== Kinases captured by the XO44 probe in human MV4-11 leukemia cells, probe versus no-probe control ==

Human MV4-11 acute monocytic leukemia cells were treated with XO44 or with vehicle alone. XO44 is a broad kinase probe that covalently modifies the conserved lysine in the ATP-binding pocket. The probe carries an alkyne handle, so labelled proteins were clicked to biotin-azide, enriched on streptavidin beads and identified by mass spectrometry. Proteins higher with the probe are those it labels in living cells.

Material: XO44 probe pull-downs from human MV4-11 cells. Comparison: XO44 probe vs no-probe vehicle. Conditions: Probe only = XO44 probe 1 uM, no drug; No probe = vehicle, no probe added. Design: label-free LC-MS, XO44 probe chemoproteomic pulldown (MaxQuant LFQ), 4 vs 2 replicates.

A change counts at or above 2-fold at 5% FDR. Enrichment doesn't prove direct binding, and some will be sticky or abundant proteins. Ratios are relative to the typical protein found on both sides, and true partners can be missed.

Of 110 proteins compared, 63 were enriched.

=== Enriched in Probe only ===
- Serine/threonine-protein kinase Nek9 (NEK9) [Q8TD19] [92×, 4/4 agree]
- Cyclin-dependent kinase 6 (CDK6) [Q00534] [85×, 4/4 agree]
- 5'-AMP-activated protein kinase catalytic subunit alpha-1 (PRKAA1) [Q13131] [70×, 4/4 agree]
- Tyrosine-protein kinase HCK (HCK) [P08631] [36×, 4/4 agree]
- Serine/threonine-protein kinase 26 (STK26) [Q9P289] [33×, 4/4 agree]
- Cyclin-dependent kinase 12 (CDK12) [Q9NYV4] [29×, 4/4 agree]
- Tyrosine-protein kinase CSK (CSK) [P41240] [25×, 4/4 agree]
- Cyclin-dependent kinase 1 (CDK1) [P06493] [20×, 4/4 agree]
- Aurora kinase A (AURKA) [O14965] [19×, 4/4 agree]
- Serine/threonine-protein kinase PAK 2 (PAK2) [Q13177] [16×, 4/4 agree]
- Mitogen-activated protein kinase kinase kinase 4 (MAP3K4) [Q9Y6R4] [13×, 4/4 agree]
- Interleukin-1 receptor-associated kinase 4 (IRAK4) [Q9NWZ3] [13×, 4/4 agree]
- Interferon-induced, double-stranded RNA-activated protein kinase (EIF2AK2) [P19525] [13×, 4/4 agree]
- Ribosomal protein S6 kinase alpha-1 (RPS6KA1) [Q15418] [12×, 4/4 agree]
- Tyrosine-protein kinase SYK (SYK) [P43405] [10×, 4/4 agree]
- Cyclin-dependent kinase 11A (CDK11A) [Q9UQ88] [9.5×, 4/4 agree]
- Ribosomal protein S6 kinase alpha-4 (RPS6KA4) [O75676] [8.5×, 4/4 agree]
- Serine/threonine-protein kinase 24 (STK24) [Q9Y6E0] [8.2×, 4/4 agree]
- Ribosomal protein S6 kinase alpha-3 (RPS6KA3) [P51812] [7.6×, 4/4 agree]
- Serine/threonine-protein kinase 3 (STK3) [Q13188] [7.4×, 4/4 agree]
- Mitogen-activated protein kinase 1 (MAPK1) [P28482] [6.3×, 4/4 agree]
- Mitogen-activated protein kinase kinase kinase kinase 5 (MAP4K5) [Q9Y4K4] [6×, 4/4 agree]
- Aurora kinase B (AURKB) [Q96GD4] [5.7×, 4/4 agree]
- Ribosomal protein S6 kinase alpha-5 (RPS6KA5) [O75582] [5.3×, 4/4 agree]
- Tyrosine-protein kinase BTK (BTK) [Q06187] [5×, 4/4 agree]
- Tyrosine-protein kinase Fgr (FGR) [P09769] [4.9×, 4/4 agree]
- Mitogen-activated protein kinase kinase kinase 7 (MAP3K7) [O43318] [4.6×, 4/4 agree]
- Casein kinase II subunit alpha (CSNK2A1) [P68400] [4.2×, 4/4 agree]
- Tyrosine-protein kinase JAK1 (JAK1) [P23458] [4.1×, 4/4 agree]
- Tyrosine-protein kinase Fes/Fps (FES) [P07332] [4×, 4/4 agree]
- Serine/threonine-protein kinase 4 (STK4) [Q13043] [3.7×, 4/4 agree]
- Tyrosine-protein kinase Fer (FER) [P16591] [3.5×, 4/4 agree]
- eIF-2-alpha kinase GCN2 (EIF2AK4) [Q9P2K8] [2.9×, 4/4 agree]
- STE20-like serine/threonine-protein kinase (SLK) [Q9H2G2] [2.5×, 4/4 agree]

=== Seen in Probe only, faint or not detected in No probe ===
- Cyclin-dependent kinase 2 (CDK2) [P24941] [4/4 replicates]
- Cyclin-dependent kinase 5 (CDK5) [Q00535] [4/4 replicates]
- Tyrosine-protein kinase Lyn (LYN) [P07948] [4/4 replicates]
- Cyclin-dependent kinase 4 (CDK4) [P11802] [4/4 replicates]
- RAC-alpha serine/threonine-protein kinase (AKT1) [P31749] [4/4 replicates]
- Serine/threonine-protein kinase Sgk3 (SGK3) [Q96BR1] [4/4 replicates]
- Serine/threonine-protein kinase STK11 (STK11) [Q15831] [4/4 replicates]
- Ribosomal protein S6 kinase beta-1 (RPS6KB1) [P23443] [4/4 replicates]
- Dual specificity protein kinase CLK2 (CLK2) [P49760] [4/4 replicates]
- Serine/threonine-protein kinase greatwall (MASTL) [Q96GX5] [4/4 replicates]
- Mitogen-activated protein kinase 9 (MAPK9) [P45984] [4/4 replicates]
- Interleukin-1 receptor-associated kinase 1 (IRAK1) [P51617] [4/4 replicates]
- Serine/threonine-protein kinase Nek2 (NEK2) [P51955] [4/4 replicates]
- Mitogen-activated protein kinase kinase kinase kinase 4 (MAP4K4) [O95819] [4/4 replicates]
- Serine/threonine-protein kinase 35 (STK35) [Q8TDR2] [4/4 replicates]
- Serine/threonine-protein kinase 38-like (STK38L) [Q9Y2H1] [4/4 replicates]
- LIM domain kinase 2 (LIMK2) [P53671] [4/4 replicates]
- Lymphokine-activated killer T-cell-originated protein kinase (PBK) [Q96KB5] [4/4 replicates]
- Glycogen synthase kinase-3 alpha (GSK3A) [P49840] [4/4 replicates]
- Serine/threonine-protein kinase PAK 1 (PAK1) [Q13153] [4/4 replicates]
- Tyrosine-protein kinase JAK2 (JAK2) [O60674] [4/4 replicates]
- Glycogen synthase kinase-3 beta (GSK3B) [P49841] [4/4 replicates]
- Mitogen-activated protein kinase kinase kinase kinase 1 (MAP4K1) [Q92918] [4/4 replicates]
- Serine/threonine-protein kinase LATS1 (LATS1) [O95835] [4/4 replicates]
- Serine/threonine-protein kinase MARK2 (MARK2) [Q7KZI7] [4/4 replicates]
- Dual specificity tyrosine-phosphorylation-regulated kinase 1A (DYRK1A) [Q13627] [4/4 replicates]
- Serine/threonine-protein kinase ULK3 (ULK3) [Q6PHR2] [4/4 replicates]
- Mitogen-activated protein kinase kinase kinase 2 (MAP3K2) [Q9Y2U5] [4/4 replicates]
- Calcium/calmodulin-dependent protein kinase type II subunit delta (CAMK2D) [Q13557] [4/4 replicates]

The enriched proteins span most kinase groups: cyclin-dependent kinases (CDK1, CDK6, CDK12), Src-family and other immune-cell tyrosine kinases (HCK, LYN, FGR, SYK, BTK), AMPK alpha-1, Aurora kinases and RSK family members. The no-probe control is a near-empty bead background and many kinases were not detected in it at all. The fold values therefore reflect capture relative to that background and are not cellular abundance.